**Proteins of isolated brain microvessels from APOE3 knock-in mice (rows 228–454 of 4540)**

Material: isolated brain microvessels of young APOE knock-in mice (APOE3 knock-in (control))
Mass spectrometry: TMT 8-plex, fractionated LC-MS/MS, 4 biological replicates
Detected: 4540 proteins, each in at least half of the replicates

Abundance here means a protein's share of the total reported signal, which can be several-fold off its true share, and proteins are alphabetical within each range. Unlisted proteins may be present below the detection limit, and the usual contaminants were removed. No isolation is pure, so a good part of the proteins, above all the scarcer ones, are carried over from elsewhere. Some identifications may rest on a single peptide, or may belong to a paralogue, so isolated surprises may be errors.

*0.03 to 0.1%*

| Gene name | Protein id | Name |
| --- | --- | --- |
| Ablim1 | E9Q9C7 | Actin-binding LIM protein 1 |
| Acaa2 | Q8BWT1 | 3-ketoacyl-CoA thiolase, mitochondrial |
| Acadl | A0A0R4J083 | Long-chain-specific acyl-CoA dehydrogenase, mitochondrial |
| Acadm | P45952 | Medium-chain specific acyl-CoA dehydrogenase, mitochondrial |
| Acadvl | P50544 | Very long-chain specific acyl-CoA dehydrogenase, mitochondrial |
| Acin1 | Q9JIX8 | Apoptotic chromatin condensation inducer in the nucleus |
| Actr2 | P61161 | Actin-related protein 2 |
| Adcy9 | P51830 | Adenylate cyclase type 9 |
| Add1 | Q9QYC0 | Alpha-adducin |
| Adgrf5 | A0A286YDT5 | Adhesion G protein-coupled receptor F5 |
| Afg3l2 | Q8JZQ2 | Mitochondrial inner membrane m-AAA protease component AFG3L2 |
| Alb | P07724 | Albumin |
| Aldh6a1 | Q9EQ20 | Methylmalonate-semialdehyde/malonate-semialdehyde dehydrogenase [acylating], mitochondrial |
| Aldoa | P05064 | Fructose-bisphosphate aldolase A |
| Anxa11 | P97384 | Annexin A11 |
| Aoc3 | O70423 | Amine oxidase [copper-containing] 3 |
| Ap2b1 | Q9DBG3 | AP-2 complex subunit beta |
| Ap2m1 | P84091 | AP-2 complex subunit mu |
| Ap3b1 | Q9Z1T1 | AP-3 complex subunit beta-1 |
| Atp13a5 | Q3TYU2 | Probable cation-transporting ATPase 13A5 |
| Atp5f1c | Q91VR2 | ATP synthase F(1) complex subunit gamma, mitochondrial |
| Atp8a1 | P70704 | Phospholipid-transporting ATPase IA |
| Baz1b | Q9Z277 | Tyrosine-protein kinase BAZ1B |
| Ca4 | Q64444 | Carbonic anhydrase 4 |
| Calr | P14211 | Calreticulin |
| Calu | Q6XLQ8 | Calumenin |
| Cast | P51125 | Calpastatin |
| Cavin2 | Q63918 | Caveolae-associated protein 2 |
| Cct2 | P80314 | T-complex protein 1 subunit beta |
| Cct3 | P80318 | T-complex protein 1 subunit gamma |
| Cct4 | P80315 | T-complex protein 1 subunit delta |
| Cct7 | P80313 | T-complex protein 1 subunit eta |
| Cdh5 | P55284 | Cadherin-5 |
| Ckap4 | Q8BMK4 | Cytoskeleton-associated protein 4 |
| Ckap5 | A2AGT5 | Cytoskeleton-associated protein 5 |
| Cobll1 | Q3UMF0 | Cordon-bleu protein-like 1 |
| Copb2 | O55029 | Coatomer subunit beta' |
| Cox6c | Q9CPQ1 | Cytochrome c oxidase subunit 6C |
| Cpt2 | P52825 | Carnitine O-palmitoyltransferase 2, mitochondrial |
| Crybg3 | Q80W49 | Beta/gamma crystallin domain-containing protein 3 |
| Ctnnb1 | Q02248 | Catenin beta-1 |
| Ddx46 | Q569Z5 | Probable ATP-dependent RNA helicase DDX46 |
| Ddx5 | Q61656 | Probable ATP-dependent RNA helicase DDX5 |
| Decr1 | Q9CQ62 | 2,4-dienoyl-CoA reductase [(3E)-enoyl-CoA-producing], mitochondrial |
| Dhx9 | E9QNN1 | ATP-dependent RNA helicase A |
| Dlat | Q8BMF4 | Dihydrolipoyllysine-residue acetyltransferase component of pyruvate dehydrogenase complex, mitochondrial |
| Dld | O08749 | Dihydrolipoyl dehydrogenase, mitochondrial |
| Dmd | P11531 | Dystrophin |
| Dnajc3 | Q91YW3 | DnaJ homolog subfamily C member 3 |
| Dst | Q91ZU6 | Dystonin |
| Dysf | Q9ESD7 | Dysferlin |
| Eef2 | P58252 | Elongation factor 2 |
| Ehd2 | Q8BH64 | EH domain-containing protein 2 |
| Ehd4 | Q9EQP2 | EH domain-containing protein 4 |
| Eif3a | P23116 | Eukaryotic translation initiation factor 3 subunit A |
| Eif4a3 | Q91VC3 | Eukaryotic initiation factor 4A-III |
| Epb41l1 | Q9Z2H5 | Band 4.1-like protein 1 |
| Erap1 | Q9EQH2 | Endoplasmic reticulum aminopeptidase 1 |
| Esam | Q925F2 | Endothelial cell-selective adhesion molecule |
| Esyt2 | Q3TZZ7 | Extended synaptotagmin-2 |
| Exoc7 | O35250 | Exocyst complex component 7 |
| Ezr | P26040 | Ezrin |
| Fermt2 | Q8CIB5 | Fermitin family homolog 2 |
| Fmnl3 | Q6ZPF4 | Formin-like protein 3 |
| Fry | E9Q8I9 | Protein furry homolog |
| Fubp1 | A0A0G2JFY5 | Far upstream element-binding protein 1 |
| Fyco1 | Q8VDC1 | FYVE and coiled-coil domain-containing protein 1 |
| Ganab | Q8BHN3 | Neutral alpha-glucosidase AB |
| Gatm | Q9D964 | Glycine amidinotransferase, mitochondrial |
| Gfap | P03995 | Glial fibrillary acidic protein |
| Ggt1 | Q60928 | Glutathione hydrolase 1 proenzyme |
| Glg1 | Q61543 | Golgi apparatus protein 1 |
| Gm20390 | E9PZF0 | Nucleoside diphosphate kinase |
| Gnai2 | P08752 | Guanine nucleotide-binding protein G(i) subunit alpha-2 |
| Golgb1 | E9PVZ8 | Golgi autoantigen, golgin subfamily b, macrogolgin 1 |
| Gstk1 | Q9DCM2 | Glutathione S-transferase kappa 1 |
| Gucy1b1 | O54865 | Guanylate cyclase soluble subunit beta-1 |
| H1-1 | P43275 | Histone H1.1 |
| Hadh | Q61425 | Hydroxyacyl-coenzyme A dehydrogenase, mitochondrial |
| Hadha | Q8BMS1 | Trifunctional enzyme subunit alpha, mitochondrial |
| Hdac1 | O09106 | Histone deacetylase 1 |
| Hdgfl3 | Q9JMG7 | Hepatoma-derived growth factor-related protein 3 |
| Hmgb1 | P63158 | High mobility group protein B1 |
| Hmgcs2 | P54869 | Hydroxymethylglutaryl-CoA synthase, mitochondrial |
| Hnrnpa3 | Q8BG05 | Heterogeneous nuclear ribonucleoprotein A3 |
| Hnrnpd | Q60668 | Heterogeneous nuclear ribonucleoprotein D0 |
| Hnrnpr | Q8VHM5 | Heterogeneous nuclear ribonucleoprotein R |
| Hook3 | Q8BUK6 | Protein Hook homolog 3 |
| Hspa2 | P17156 | Heat shock-related 70 kDa protein 2 |
| Hspe1 | Q64433 | 10 kDa heat shock protein, mitochondrial |
| Hyou1 | Q9JKR6 | Hypoxia up-regulated protein 1 |
| Idh1 | O88844 | Isocitrate dehydrogenase [NADP] cytoplasmic |
| Idh3a | Q9D6R2 | Isocitrate dehydrogenase [NAD] subunit alpha, mitochondrial |
| Idh3b | Q91VA7 | Isocitrate dehydrogenase |
| Igf1r | Q60751 | Insulin-like growth factor 1 receptor |
| Ilk | O55222 | Scaffold protein ILK |
| Itga7 | G3X9Q1 | Integrin alpha-7 |
| Itih5 | Q8BJD1 | Inter-alpha-trypsin inhibitor heavy chain H5 |
| Itpr2 | Q9Z329 | Inositol 1,4,5-trisphosphate-gated calcium channel ITPR2 |
| Itprid2 | Q922B9 | Protein ITPRID2 |
| Jcad | Q5DTX6 | Junctional cadherin 5-associated protein |
| Kank3 | Q9Z1P7 | KN motif and ankyrin repeat domain-containing protein 3 |
| Kif5b | Q61768 | Kinesin-1 heavy chain |
| Klc1 | E9Q7C9 | Kinesin light chain 1 |
| Lama4 | P97927 | Laminin subunit alpha-4 |
| Lama5 | Q61001 | Laminin subunit alpha-5 |
| Lasp1 | Q61792 | LIM and SH3 domain protein 1 |
| Lmnb2 | P21619 | Lamin-B2 |
| Lmo7 | E9PYF4 | LIM domain only 7 |
| Map1a | Q9QYR6 | Microtubule-associated protein 1A |
| Matr3 | Q8K310 | Matrin-3 |
| Mlec | Q6ZQI3 | Malectin |
| Mmrn2 | A6H6E2 | Multimerin-2 |
| Mtdh | Q80WJ7 | Protein LYRIC |
| Mtor | Q9JLN9 | Serine/threonine-protein kinase mTOR |
| Myef2 | Q8C854 | Myelin expression factor 2 |
| Myl6 | Q60605 | Myosin light polypeptide 6 |
| Mylk | Q6PDN3 | Myosin light chain kinase, smooth muscle |
| Myo1c | Q9WTI7 | Unconventional myosin-Ic |
| Myo1d | Q5SYD0 | Unconventional myosin-Id |
| Myo1e | E9Q634 | Unconventional myosin-Ie |
| Napa | Q9DB05 | Alpha-soluble NSF attachment protein |
| Nckap1 | P28660 | Nck-associated protein 1 |
| Ndufs8 | Q8K3J1 | NADH dehydrogenase [ubiquinone] iron-sulfur protein 8, mitochondrial |
| Nid2 | O88322 | Nidogen-2 |
| Nono | Q99K48 | Non-POU domain-containing octamer-binding protein |
| Nos3 | P70313 | Nitric oxide synthase 3 |
| Nostrin | Q6WKZ7 | Nostrin |
| Npm1 | Q61937 | Nucleophosmin |
| Nsf | P46460 | Vesicle-fusing ATPase |
| Nudcd3 | Q8R1N4 | NudC domain-containing protein 3 |
| Nup93 | Q8BJ71 | Nuclear pore complex protein Nup93 |
| Oma1 | Q9D8H7 | Metalloendopeptidase OMA1, mitochondrial |
| Osbp | Q3B7Z2 | Oxysterol-binding protein 1 |
| Pabpc1 | P29341 | Polyadenylate-binding protein 1 |
| Pacsin2 | Q9WVE8 | Protein kinase C and casein kinase substrate in neurons protein 2 |
| Palmd | Q3UVT7 | Palmdelphin |
| Pcca | Q91ZA3 | Propionyl-CoA carboxylase alpha chain, mitochondrial |
| Pcdh1 | F7BJK1 | Protocadherin 1 |
| Pdha1 | P35486 | Pyruvate dehydrogenase E1 component subunit alpha, somatic form, mitochondrial |
| Pdhb | Q9D051 | Pyruvate dehydrogenase E1 component subunit beta, mitochondrial |
| Pdia6 | Q3TML0 | Protein disulfide-isomerase A6 |
| Pgk1 | P09411 | Phosphoglycerate kinase 1 |
| Pgrmc1 | O55022 | Membrane-associated progesterone receptor component 1 |
| Phb1 | P67778 | Prohibitin 1 |
| Phb2 | O35129 | Prohibitin-2 |
| Pi4ka | E9Q3L2 | Phosphatidylinositol 4-kinase alpha |
| Plcb1 | Q9Z1B3 | 1-phosphatidylinositol 4,5-bisphosphate phosphodiesterase beta-1 |
| Polr2a | P08775 | DNA-directed RNA polymerase II subunit RPB1 |
| Ppfibp1 | Q8C8U0 | Liprin-beta-1 |
| Ppia | P17742 | Peptidyl-prolyl cis-trans isomerase A |
| Ppp1r12a | Q9DBR7 | Protein phosphatase 1 regulatory subunit 12A |
| Ppp2r1a | Q76MZ3 | Serine/threonine-protein phosphatase 2A 65 kDa regulatory subunit A alpha isoform |
| Prkcb | P68404 | Protein kinase C beta type |
| Prp4k | Q61136 | Serine/threonine-protein kinase PRP4 homolog |
| Prpf40a | Q9R1C7 | Pre-mRNA-processing factor 40 homolog A |
| Prpf6 | Q91YR7 | Pre-mRNA-processing factor 6 |
| Psip1 | Q99JF8 | PC4 and SFRS1-interacting protein |
| Psma6 | Q9QUM9 | Proteasome subunit alpha type-6 |
| Psmc3 | O88685 | 26S proteasome regulatory subunit 6A |
| Psmd2 | Q8VDM4 | 26S proteasome non-ATPase regulatory subunit 2 |
| Ptpra | Q91V35 | Receptor-type tyrosine-protein phosphatase |
| Pura | P42669 | Transcriptional activator protein Pur-alpha |
| Pygm | Q9WUB3 | Glycogen phosphorylase, muscle form |
| Rab11b | P46638 | Ras-related protein Rab-11B |
| Rab11fip1 | E9Q8L9 | Rab11 family-interacting protein 1 |
| Rab14 | Q91V41 | Ras-related protein Rab-14 |
| Rab7a | P51150 | Ras-related protein Rab-7a |
| Rac1 | P63001 | Ras-related C3 botulinum toxin substrate 1 |
| Rai14 | Q9EP71 | Ankycorbin |
| Rala | P63321 | Ras-related protein Ral-A |
| Rasip1 | Q3U0S6 | Ras-interacting protein 1 |
| Rock1 | P70335 | Rho-associated protein kinase 1 |
| Rock2 | A0A1Y7VMN0 | Rho-associated protein kinase 2 |
| Rpl13a | P19253 | Large ribosomal subunit protein uL13 |
| Rpl14 | Q9CR57 | Large ribosomal subunit protein eL14 |
| Rpl24 | Q8BP67 | Large ribosomal subunit protein eL24 |
| Rpl5 | P47962 | Large ribosomal subunit protein uL18 |
| Rpl6 | P47911 | Large ribosomal subunit protein eL6 |
| Rpl7a | P12970 | Large ribosomal subunit protein eL8 |
| Rplp0 | P14869 | Large ribosomal subunit protein uL10 |
| Rps16 | P14131 | Small ribosomal subunit protein uS9 |
| Rps18 | P62270 | Small ribosomal subunit protein uS13 |
| Rps19 | Q9CZX8 | Small ribosomal subunit protein eS19 |
| Rps3 | P62908 | Small ribosomal subunit protein uS3 |
| Rras | P10833 | Ras-related protein R-Ras |
| Septin2 | P42208 | Septin-2 |
| Serpinh1 | P19324 | Serpin H1 |
| Sf3b1 | Q99NB9 | Splicing factor 3B subunit 1 |
| Sf3b2 | Q3UJB0 | Splicing factor 3B subunit 2 |
| Slc16a1 | P53986 | Monocarboxylate transporter 1 |
| Slc1a3 | P56564 | Excitatory amino acid transporter 1 |
| Slc25a24 | Q8BMD8 | Mitochondrial adenyl nucleotide antiporter SLC25A24 |
| Slc4a1 | P04919 | Band 3 anion transport protein |
| Slc4a4 | E9Q8N8 | Anion exchange protein |
| Slmap | Q3URD3 | Sarcolemmal membrane-associated protein |
| Smarca5 | Q91ZW3 | SWI/SNF-related matrix-associated actin-dependent regulator of chromatin subfamily A member 5 |
| Smarcc2 | Q6PDG5 | SWI/SNF complex subunit SMARCC2 |
| Snd1 | Q78PY7 | Staphylococcal nuclease domain-containing protein 1 |
| Snta1 | A2AKD7 | Alpha-1-syntrophin |
| Snx2 | Q9CWK8 | Sorting nexin-2 |
| Sorbs1 | E9QNA7 | Sorbin and SH3 domain-containing protein 1 |
| Srrm2 | Q8BTI8 | Serine/arginine repetitive matrix protein 2 |
| Srrt | Q99MR6 | Serrate RNA effector molecule homolog |
| Srsf1 | H7BX95 | Serine/arginine-rich-splicing factor 1 |
| Ssb | P32067 | Lupus La protein homolog |
| Stx12 | Q9ER00 | Syntaxin-12 |
| Supt16h | Q920B9 | FACT complex subunit SPT16 |
| Svil | A0A1B0GS91 | Supervillin |
| Tagln | P37804 | Transgelin |
| Taldo1 | Q93092 | Transaldolase |
| Timm44 | O35857 | Mitochondrial import inner membrane translocase subunit TIM44 |
| Tpm4 | Q6IRU2 | Tropomyosin alpha-4 chain |
| Trio | Q0KL02 | Triple functional domain protein |
| Ttn | A2ASS6 | Titin |
| Tubb5 | P99024 | Tubulin beta-5 chain |
| Ubr4 | A2AN08 | E3 ubiquitin-protein ligase UBR4 |
| Uggt1 | Q6P5E4 | UDP-glucose:glycoprotein glucosyltransferase 1 |
| Unc45a | Q99KD5 | Protein unc-45 homolog A |
| Uqcrc2 | Q9DB77 | Cytochrome b-c1 complex subunit 2, mitochondrial |
| Vars1 | Q9Z1Q9 | Valine--tRNA ligase |
| Vwa8 | Q8CC88 | von Willebrand factor A domain-containing protein 8 |
| Xdh | Q00519 | Xanthine dehydrogenase/oxidase |
| Xpo7 | A0A2I3BQV5 | Exportin-7 |
| Ywhab | Q9CQV8 | 14-3-3 protein beta/alpha |
| Ywhah | P68510 | 14-3-3 protein eta |
| Ywhaz | P63101 | 14-3-3 protein zeta/delta |